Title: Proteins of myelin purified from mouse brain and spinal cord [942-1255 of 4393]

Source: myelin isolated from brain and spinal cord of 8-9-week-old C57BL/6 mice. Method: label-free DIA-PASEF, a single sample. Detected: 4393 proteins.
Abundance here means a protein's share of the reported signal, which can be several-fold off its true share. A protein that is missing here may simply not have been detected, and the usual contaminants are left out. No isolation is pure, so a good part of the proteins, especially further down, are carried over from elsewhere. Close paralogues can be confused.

- Ykt6, Synaptobrevin homolog YKT6	0.018%
- Sars1, Serine--tRNA ligase, cytoplasmic	0.017%
- Psma4, Proteasome subunit alpha type-4	0.017%
- Aldh2, Aldehyde dehydrogenase, mitochondrial	0.017%
- Arl6ip5, PRA1 family protein 3	0.017%
- Slc49a4, Solute carrier family 49 member 4	0.017%
- Dnajc6, Auxilin	0.017%
- App, Amyloid-beta precursor protein	0.017%
- Dlg2, Disks large homolog 2	0.017%
- Kcnd2, A-type voltage-gated potassium channel KCND2	0.017%
- Dnaja2, DnaJ homolog subfamily A member 2	0.017%
- Timm44, Mitochondrial import inner membrane translocase subunit TIM44	0.017%
- Mrpl11, Large ribosomal subunit protein uL11m	0.017%
- Capn1, Calpain-1 catalytic subunit	0.017%
- Ppp3r1, Calcineurin subunit B type 1	0.017%
- Crip2, Cysteine-rich protein 2	0.017%
- Rps3, Small ribosomal subunit protein uS3	0.017%
- Cbr1, Carbonyl reductase [NADPH] 1	0.017%
- TCAIM, T-cell activation inhibitor, mitochondrial	0.017%
- Fhl1, Four and a half LIM domains protein 1	0.017%
- Eftud2, 116 kDa U5 small nuclear ribonucleoprotein component	0.017%
- Sh3gl2, Endophilin-A1	0.017%
- Tmx2, Thioredoxin-related transmembrane protein 2	0.017%
- Flot2, Flotillin-2	0.017%
- Txn, Thioredoxin	0.017%
- Sec24c, SEC24 homolog C, COPII coat complex component	0.017%
- Prkar2a, cAMP-dependent protein kinase type II-alpha regulatory subunit	0.017%
- Rpl12, Large ribosomal subunit protein uL11	0.017%
- Ppp1ca, Serine/threonine-protein phosphatase PP1-alpha catalytic subunit	0.017%
- Dnaja1, DnaJ homolog subfamily A member 1	0.017%
- Folh1, Glutamate carboxypeptidase 2	0.017%
- Hdhd2, Haloacid dehalogenase-like hydrolase domain-containing protein 2	0.017%
- Arl6, ADP-ribosylation factor-like protein 6	0.017%
- Rab8a, Ras-related protein Rab-8A	0.017%
- Rpl4, Large ribosomal subunit protein uL4	0.017%
- Hyou1, Hypoxia up-regulated protein 1	0.017%
- Mgll, Monoglyceride lipase	0.017%
- Yars1, Tyrosine--tRNA ligase, cytoplasmic	0.017%
- Dync1li1, Cytoplasmic dynein 1 light intermediate chain 1	0.017%
- Lancl2, LanC-like protein 2	0.017%
- Becn1, Beclin-1	0.017%
- Tmed10, Transmembrane emp24 domain-containing protein 10	0.017%
- Timm29, Mitochondrial import inner membrane translocase subunit Tim29	0.017%
- Necab2, N-terminal EF-hand calcium-binding protein 2	0.017%
- Ftl1, Ferritin light chain 1	0.017%
- Tpd52, Tumor protein D52	0.017%
- Rpl3, Large ribosomal subunit protein uL3	0.017%
- Sft2d2, Vesicle transport protein SFT2B	0.017%
- Esyt1, Extended synaptotagmin-1	0.017%
- Hspa4, Heat shock 70 kDa protein 4	0.017%
- Il1rap, Interleukin-1 receptor accessory protein	0.017%
- Rplp0, Large ribosomal subunit protein uL10	0.017%
- Exoc7, Exocyst complex component 7	0.017%
- Lpar1, Lysophosphatidic acid receptor 1	0.017%
- Glrb, Glycine receptor subunit beta	0.017%
- Elmo1, Engulfment and cell motility protein 1	0.017%
- Nckap1, Nck-associated protein 1	0.017%
- Ahsa1, Activator of 90 kDa heat shock protein ATPase homolog 1	0.017%
- Pacsin3, Protein kinase C and casein kinase II substrate protein 3	0.017%
- Mon1b, Vacuolar fusion protein MON1 homolog B	0.016%
- Dctn4, Dynactin subunit 4	0.016%
- Camk2d, Calcium/calmodulin-dependent protein kinase type II subunit delta	0.016%
- Pakap, PALM2-AKAP2 fusion protein	0.016%
- Fbln5, Fibulin-5	0.016%
- Rab6b, Ras-related protein Rab-6B	0.016%
- Cplx2, Complexin-2	0.016%
- Acaca, Acetyl-CoA carboxylase 1	0.016%
- Clec2l, C-type lectin domain family 2 member L	0.016%
- Hsph1, Heat shock protein 105 kDa	0.016%
- Dync1i2, Cytoplasmic dynein 1 intermediate chain 2	0.016%
- Rras, Ras-related protein R-Ras	0.016%
- Rsu1, Ras suppressor protein 1	0.016%
- Klc2, Kinesin light chain 2	0.016%
- Etfdh, Electron transfer flavoprotein-ubiquinone oxidoreductase, mitochondrial	0.016%
- Ppp1r7, Protein phosphatase 1 regulatory subunit 7	0.016%
- Tmem126a, Transmembrane protein 126A	0.016%
- Apool, MICOS complex subunit Mic27	0.016%
- Nars1, Asparagine--tRNA ligase, cytoplasmic	0.016%
- Prx, Periaxin	0.016%
- Stard10, START domain-containing protein 10	0.016%
- Tjp1, Tight junction protein 1	0.016%
- Slc8a1, Sodium/calcium exchanger 1	0.016%
- Nrxn2, Neurexin-2	0.016%
- Vps13d, Vacuolar protein sorting 13D	0.016%
- Dnajb2, DnaJ homolog subfamily B member 2	0.016%
- Capzb, F-actin-capping protein subunit beta	0.016%
- Cald1, Caldesmon 1	0.016%
- Wdr1, WD repeat-containing protein 1	0.016%
- Csnk2a1, Casein kinase II subunit alpha	0.016%
- Eif1ax, Eukaryotic translation initiation factor 1A, X-chromosomal	0.016%
- Cadm1, Cell adhesion molecule 1	0.016%
- Ndufs5, NADH dehydrogenase [ubiquinone] iron-sulfur protein 5	0.016%
- Atp6v1h, V-type proton ATPase subunit H	0.016%
- Rnh1, Ribonuclease inhibitor	0.016%
- Rhot1, Mitochondrial Rho GTPase 1	0.016%
- Dbnl, Drebrin-like protein	0.016%
- Pc, Pyruvate carboxylase, mitochondrial	0.016%
- Elavl1, ELAV-like protein 1	0.016%
- Acss1, Acetyl-coenzyme A synthetase 2-like, mitochondrial	0.016%
- Pde4b, Phosphodiesterase	0.016%
- Afdn, Afadin	0.016%
- Phf24, PHD finger protein 24	0.016%
- Ppid, Peptidyl-prolyl cis-trans isomerase D	0.016%
- Rtn1, Reticulon-1	0.016%
- Actr1b, Beta-centractin	0.016%
- Plin3, Perilipin-3	0.016%
- Cadps, Calcium-dependent secretion activator 1	0.016%
- Dzank1, Double zinc ribbon and ankyrin repeat-containing protein 1	0.016%
- Pon2, Serum paraoxonase/arylesterase 2	0.016%
- Mtfp1, Mitochondrial fission process protein 1	0.016%
- Pgm1, Phosphoglucomutase-1	0.016%
- Psmb3, Proteasome subunit beta type-3	0.016%
- Nid1, Nidogen-1	0.016%
- Mfn2, Mitofusin-2	0.016%
- Vps33b, Vacuolar protein sorting-associated protein 33B	0.016%
- Anxa11, Annexin A11	0.016%
- Cmpk1, UMP-CMP kinase	0.016%
- Kiaa0513, Uncharacterized protein KIAA0513	0.015%
- Rell2, RELT-like protein 2	0.015%
- Gphn, Gephyrin	0.015%
- Pgrmc1, Membrane-associated progesterone receptor component 1	0.015%
- Mcu, Calcium uniporter protein, mitochondrial	0.015%
- Asrgl1, Isoaspartyl peptidase/L-asparaginase	0.015%
- Pdcd6ip, Programmed cell death 6-interacting protein	0.015%
- Ndufs6, NADH dehydrogenase [ubiquinone] iron-sulfur protein 6, mitochondrial	0.015%
- Vwa8, von Willebrand factor A domain-containing protein 8	0.015%
- Carhsp1, Calcium-regulated heat stable protein 1	0.015%
- Stx6, Syntaxin-6	0.015%
- Cdk5, Cyclin-dependent kinase 5	0.015%
- Arl6ip1, ADP-ribosylation factor-like protein 6-interacting protein 1	0.015%
- Acad9, Complex I assembly factor ACAD9, mitochondrial	0.015%
- Hdlbp, Vigilin	0.015%
- Slk, STE20-like serine/threonine-protein kinase	0.015%
- Tmem30a, Cell cycle control protein 50A	0.015%
- Amph, Amphiphysin	0.015%
- Pdxk, Pyridoxal kinase	0.015%
- Epn2, Epsin-2	0.015%
- Stk24, Serine/threonine-protein kinase 24	0.015%
- Gas7, Growth arrest-specific protein 7	0.015%
- Rmc1, Regulator of MON1-CCZ1 complex	0.015%
- Me1, NADP-dependent malic enzyme	0.015%
- Akr1a1, Aldo-keto reductase family 1 member A1	0.015%
- Evi2a, Protein EVI2A	0.015%
- Rps8, Small ribosomal subunit protein eS8	0.015%
- Smap2, Stromal membrane-associated protein 2	0.015%
- Slc39a12, Zinc transporter ZIP12	0.015%
- Cdc42bpa, Serine/threonine-protein kinase MRCK alpha	0.015%
- Nf1, Neurofibromin	0.015%
- Eef1d, Elongation factor 1-delta	0.015%
- Dusp3, Dual specificity protein phosphatase 3	0.015%
- Rpl23a, Large ribosomal subunit protein uL23	0.015%
- Bckdha, 2-oxoisovalerate dehydrogenase subunit alpha, mitochondrial	0.015%
- Cd99l2, CD99 antigen-like protein 2	0.015%
- Marcks, Myristoylated alanine-rich C-kinase substrate	0.015%
- Pgd, 6-phosphogluconate dehydrogenase, decarboxylating	0.015%
- Cat, Catalase	0.015%
- Tpm2, Tropomyosin beta chain	0.015%
- H1-0, Histone H1.0	0.015%
- Rftn1, Raftlin	0.015%
- Rmdn3, Regulator of microtubule dynamics protein 3	0.015%
- Ube2o, (E3-independent) E2 ubiquitin-conjugating enzyme UBE2O	0.015%
- Vps45, Vacuolar protein sorting-associated protein 45	0.015%
- Arpc5l, Actin-related protein 2/3 complex subunit 5-like protein	0.015%
- Fnbp1, Formin-binding protein 1	0.015%
- Timm50, Mitochondrial import inner membrane translocase subunit TIM50	0.015%
- Ahnak, AHNAK nucleoprotein	0.015%
- Hip1, Huntingtin-interacting protein 1	0.015%
- Kcnd3, A-type voltage-gated potassium channel KCND3	0.015%
- Synj2bp, Synaptojanin-2-binding protein	0.015%
- Gnb5, Guanine nucleotide-binding protein subunit beta-5	0.015%
- Brsk2, Serine/threonine-protein kinase BRSK2	0.015%
- Hsd17b4, Peroxisomal multifunctional enzyme type 2	0.014%
- Erlin2, Erlin-2	0.014%
- Ppp1r16b, Protein phosphatase 1 regulatory inhibitor subunit 16B	0.014%
- Lancl1, Glutathione S-transferase LANCL1	0.014%
- Dctn3, Dynactin subunit 3	0.014%
- Mecr, Enoyl-[acyl-carrier-protein] reductase, mitochondrial	0.014%
- Cyp51a1, Lanosterol 14-alpha demethylase	0.014%
- Pcca, Propionyl-CoA carboxylase alpha chain, mitochondrial	0.014%
- Macrod1, ADP-ribose glycohydrolase MACROD1	0.014%
- Rars1, Arginine--tRNA ligase, cytoplasmic	0.014%
- Ppip5k2, Inositol hexakisphosphate and diphosphoinositol-pentakisphosphate kinase 2	0.014%
- Eif2s2, Eukaryotic translation initiation factor 2 subunit 2	0.014%
- Sfxn1, Sideroflexin-1	0.014%
- Itm2b, Integral membrane protein 2B	0.014%
- Stam, Signal transducing adapter molecule 1	0.014%
- Mlc1, Membrane protein MLC1	0.014%
- Ppp2r5d, Serine/threonine-protein phosphatase 2A 56 kDa regulatory subunit	0.014%
- Fn3krp, Ketosamine-3-kinase	0.014%
- Crkl, Crk-like protein	0.014%
- Manf, Mesencephalic astrocyte-derived neurotrophic factor	0.014%
- Nomo1, BOS complex subunit NOMO1	0.014%
- Mtx2, Metaxin-2	0.014%
- Twf1, Twinfilin-1	0.014%
- U2af2, Splicing factor U2AF 65 kDa subunit	0.014%
- Tpm4, Tropomyosin alpha-4 chain	0.014%
- Dock10, Dedicator of cytokinesis protein 10	0.014%
- Rps19, Small ribosomal subunit protein eS19	0.014%
- Hspa1l, Heat shock 70 kDa protein 1-like	0.014%
- Rpl18, Large ribosomal subunit protein eL18	0.014%
- Ubl3, Ubiquitin-like protein 3	0.014%
- Igbp1, Immunoglobulin-binding protein 1	0.014%
- Eea1, Early endosome antigen 1	0.014%
- Snx1, Sorting nexin-1	0.014%
- Dhrs1, Dehydrogenase/reductase SDR family member 1	0.014%
- Uchl3, Ubiquitin carboxyl-terminal hydrolase isozyme L3	0.014%
- Cyb5r1, NADH-cytochrome b5 reductase 1	0.014%
- Fxyd7, FXYD domain-containing ion transport regulator 7	0.014%
- Ppp2ca, Serine/threonine-protein phosphatase 2A catalytic subunit alpha isoform	0.014%
- Eif1/Eif1b, Eukaryotic translation initiation factor 1	0.014%
- Bcan, Brevican core protein	0.014%
- Washc4, WASH complex subunit 4	0.014%
- Clip2, CAP-Gly domain-containing linker protein 2	0.014%
- Exoc4, Exocyst complex component 4	0.014%
- Gnaz, Guanine nucleotide-binding protein G(z) subunit alpha	0.014%
- Aldh6a1, Methylmalonate-semialdehyde/malonate-semialdehyde dehydrogenase [acylating], mitochondrial	0.014%
- Acsf3, Malonate--CoA ligase ACSF3, mitochondrial	0.014%
- Rangap1, Ran GTPase-activating protein 1	0.014%
- Eef1b, Elongation factor 1-beta	0.014%
- Gripap1, GRIP1-associated protein 1	0.014%
- Hexb, Beta-hexosaminidase subunit beta	0.013%
- Ptpra, Receptor-type tyrosine-protein phosphatase alpha	0.013%
- Idh1, Isocitrate dehydrogenase [NADP] cytoplasmic	0.013%
- Htt, Huntingtin	0.013%
- Clint1, Clathrin interactor 1	0.013%
- Rpl6, Large ribosomal subunit protein eL6	0.013%
- Stx7, Syntaxin-7	0.013%
- Slc38a2, Sodium-coupled neutral amino acid symporter 2	0.013%
- Pin1, Peptidyl-prolyl cis-trans isomerase NIMA-interacting 1	0.013%
- Pcyox1l, Prenylcysteine oxidase 1-like	0.013%
- Gmfb, Glia maturation factor beta	0.013%
- Tpm3, Tropomyosin alpha-3 chain	0.013%
- Ube2n, Ubiquitin-conjugating enzyme E2 N	0.013%
- Kcna6, Potassium voltage-gated channel subfamily A member 6	0.013%
- Arhgap26, Rho GTPase-activating protein 26	0.013%
- Baiap2, BAR/IMD domain-containing adapter protein 2	0.013%
- Hectd4, HECT domain E3 ubiquitin protein ligase 4	0.013%
- Ahcyl2, Putative adenosylhomocysteinase 3	0.013%
- Pik3r4, Phosphoinositide 3-kinase regulatory subunit 4	0.013%
- Cyth1, Cytohesin-1	0.013%
- Rgs3, Regulator of G-protein signaling 3	0.013%
- Ddx17, Probable ATP-dependent RNA helicase DDX17	0.013%
- Snap47, Synaptosomal-associated protein 47	0.013%
- Ccny, Cyclin-Y	0.013%
- Necap1, Adaptin ear-binding coat-associated protein 1	0.013%
- Epb41l1, Band 4.1-like protein 1	0.013%
- Tax1bp1, Tax1-binding protein 1 homolog	0.013%
- Dnajc11, DnaJ homolog subfamily C member 11	0.013%
- Cst3, Cystatin-C	0.013%
- Ttc7b, Tetratricopeptide repeat protein 7B	0.013%
- Trappc3, Trafficking protein particle complex subunit 3	0.013%
- Kif1b, Kinesin-like protein KIF1B	0.013%
- Exog, Nuclease EXOG, mitochondrial	0.013%
- Nherf2, Na(+)/H(+) exchange regulatory cofactor NHE-RF2	0.013%
- Akt3, RAC-gamma serine/threonine-protein kinase	0.013%
- Dnajc13, DnaJ heat shock protein family (Hsp40) member C13	0.013%
- Echdc1, Ethylmalonyl-CoA decarboxylase	0.013%
- Map2k4, Dual specificity mitogen-activated protein kinase kinase 4	0.013%
- Snph, Syntaphilin	0.013%
- Lamp5, Lysosome-associated membrane glycoprotein 5	0.013%
- Fkbp8, Peptidyl-prolyl cis-trans isomerase FKBP8	0.013%
- Npm1, Nucleophosmin	0.013%
- Micall1, MICAL-like protein 1	0.013%
- Tspan9, Tetraspanin-9	0.013%
- Itgb1, Integrin beta-1	0.013%
- Atp2b4, Plasma membrane calcium-transporting ATPase 4	0.013%
- Apoa1, Apolipoprotein A-I	0.013%
- Map7d2, MAP7 domain-containing protein 2	0.013%
- Cdc37, Hsp90 co-chaperone Cdc37	0.013%
- Col4a2, Collagen alpha-2(IV) chain	0.013%
- Sqor, Sulfide:quinone oxidoreductase, mitochondrial	0.013%
- Hnrnph1, Heterogeneous nuclear ribonucleoprotein H	0.013%
- Adprs, ADP-ribosylhydrolase ARH3	0.013%
- Gapvd1, GTPase-activating protein and VPS9 domain-containing protein 1	0.013%
- Osbp, Oxysterol-binding protein 1	0.013%
- Iglon5, IgLON family member 5	0.013%
- Rps25, Small ribosomal subunit protein eS25	0.013%
- Map6d1, MAP6 domain-containing protein 1	0.013%
- Slc20a2, Sodium-dependent phosphate transporter 2	0.013%
- Stxbp5l, Syntaxin-binding protein 5-like	0.013%
- Nde1, Nuclear distribution protein nudE homolog 1	0.013%
- Sfpq, Splicing factor, proline- and glutamine-rich	0.013%
- Srprb, Signal recognition particle receptor subunit beta	0.013%
- Atp5f1e, ATP synthase F(1) complex subunit epsilon, mitochondrial	0.013%
- Rpl15, Large ribosomal subunit protein eL15	0.012%
- Grid2, Glutamate receptor ionotropic, delta-2	0.012%
- Pcmt1, Protein-L-isoaspartate(D-aspartate) O-methyltransferase	0.012%
- Mccc2, Methylcrotonoyl-CoA carboxylase beta chain, mitochondrial	0.012%
- Lnpk, Endoplasmic reticulum junction formation protein lunapark	0.012%
- Vcl, Vinculin	0.012%
- Bphl, Serine hydrolase BPHL	0.012%
- Cask, Peripheral plasma membrane protein CASK	0.012%
- Rgs7, Regulator of G-protein signaling 7	0.012%
- Oat, Ornithine aminotransferase, mitochondrial	0.012%
- Chmp2a, Charged multivesicular body protein 2a	0.012%
- Ano10, Anoctamin-10	0.012%
- Hibch, 3-hydroxyisobutyryl-CoA hydrolase, mitochondrial	0.012%
- Ak1, Adenylate kinase isoenzyme 1	0.012%
- Tmem63a, Mechanosensitive cation channel TMEM63A	0.012%
- Mrpl48, Large ribosomal subunit protein mL48	0.012%
- H2bc26/H2bu2, Histone H2B type 3-B	0.012%
- Htra1, Serine protease HTRA1	0.012%
- Pls3, Plastin-3	0.012%
- Tspan15, Tetraspanin-15	0.012%
- Cyld, Ubiquitin carboxyl-terminal hydrolase CYLD	0.012%
- Josd2, Josephin-2	0.012%
- Uba6, Ubiquitin-like modifier-activating enzyme 6	0.012%
- Cldnd1, Claudin domain-containing protein 1	0.012%
- Septin3, Neuronal-specific septin-3	0.012%
- Eif4a3, Eukaryotic initiation factor 4A-III	0.012%
- Arl3, ADP-ribosylation factor-like protein 3	0.012%
- Taco1, Translational activator of cytochrome c oxidase 1	0.012%
- Gad1, Glutamate decarboxylase 1	0.012%
- Ppp1cc, Serine/threonine-protein phosphatase PP1-gamma catalytic subunit	0.012%